**Homo sapiens TOGARAM1 (TOG array regulator of axonemal microtubules protein 1) [Q9Y4F4]**

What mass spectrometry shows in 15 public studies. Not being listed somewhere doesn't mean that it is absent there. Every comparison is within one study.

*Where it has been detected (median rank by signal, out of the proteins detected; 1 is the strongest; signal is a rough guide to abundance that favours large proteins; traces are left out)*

- gastric tumor tissue — rank 54 of 1500 (1 study)
- gastric tumor stroma — rank 200 of 1500 (1 study)
- gastric tumor tissue immune cells — rank 310 of 1600 (1 study)
- hCMEC/D3 cells — rank 480 of 3200 (1 study)
- skeletal muscle fibers — rank 1000 of 3200 (1 study)
- MAST109 cells — rank 2100 of 8700 (1 study)
- NT2-D1 cells — rank 1700 of 4800 (1 study)
- KCNR cells — rank 2600 of 8700 (1 study)
- Mast97 cells — rank 3100 of 8700 (1 study)
- subcutaneous adipose tissue — rank 2300 of 3900 (1 study)
- HEK293 cells — rank 6000 of 8700 (1 study)

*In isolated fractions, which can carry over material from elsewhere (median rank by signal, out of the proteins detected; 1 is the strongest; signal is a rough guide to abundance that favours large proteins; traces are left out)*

- MDA-MB-231 cells, mitochondria — rank 340 of 2100 (1 study)
- T47D cells, mitochondria — rank 350 of 2100 (1 study)
- MCF-12F cells, mitochondria — rank 490 of 2100 (1 study)

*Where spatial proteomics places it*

- cytosol — NCI-H727 cells
- centrosome — HEK293 cells

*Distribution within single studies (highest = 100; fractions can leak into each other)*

- gastric tumor tissue 100, gastric tumor stroma 46, gastric tumor tissue immune cells 27

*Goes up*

- day 1 vs day 0 of neuronal differentiation, in H9 human embryonic stem cells differentiating into induced neurons by NGN2 induction: 2.4× (n=2)
- day 2 vs day 0 of neuronal differentiation, in H9 human embryonic stem cells differentiating into induced neurons by NGN2 induction: 1.5× (n=2)
- iPSC 201B7 vs parental dermal fibroblasts, in human induced pluripotent stem cells 201B7 vs human dermal fibroblasts HDF1388 in culture: quantified only in iPSC (n=3)

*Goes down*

- day 3 vs day 0 of neuronal induction, 2D culture, in human ReNcell neural stem cells differentiated into neurons: 1.5× (n=2)
- day 3 vs day 0 of neuronal induction, 3D culture, in human ReNcell neural stem cells differentiated into neurons: 2× (n=2)
- day 8 vs day 0 of neuronal induction, 3D culture, in human ReNcell neural stem cells differentiated into neurons: 1.6× (n=2)
- day 18 vs day 0 of neuronal induction, 3D culture, in human ReNcell neural stem cells differentiated into neurons: 1.9× (n=2)
- MVA infection (4 h) vs mock-infected (4 h), in PMA-differentiated human THP-1 macrophages: 2.6× (n=2)
- MVA infection (12 h) vs mock-infected (12 h), in PMA-differentiated human THP-1 macrophages: 3.8× (n=2)
- MVA infection with cytosine arabinoside (12 h) vs mock-infected (12 h), in PMA-differentiated human THP-1 macrophages: 3.6× (n=2)
- heat-inactivated MVA (12 h) vs mock-infected (12 h), in PMA-differentiated human THP-1 macrophages: 3× (n=2)

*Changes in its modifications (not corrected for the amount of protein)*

- S1076 phosphorylation (Q9Y4F4): 10% serum (10 min) vs untreated, in human cardiac myocytes (HCM) in culture: 8.7× higher (n=4)
- S1090 phosphorylation (Q9Y4F4): 10% serum (10 min) vs untreated, in human cardiac myocytes (HCM) in culture: 17× lower (n=4)
- S762 phosphorylation (Q9Y4F4): 10% serum (10 min) vs untreated, in human cardiac myocytes (HCM) in culture: 1.6× lower (n=4)
- S762 phosphorylation (Q9Y4F4): 10% serum (10 min) vs untreated, in human HaCaT cells: 3.2× lower (n=4)
- S762 phosphorylation (Q9Y4F4): 10% serum (10 min) vs untreated, in human ML-1 cells: 2.1× lower (n=4)
- S850 phosphorylation (Q9Y4F4): 10% serum (10 min) vs untreated, in human MIA PaCa-2 cells: 3.7× higher (n=4)
- S990 phosphorylation (Q9Y4F4): 10% serum (10 min) vs untreated, in human ML-1 cells: 4.1× higher (n=4)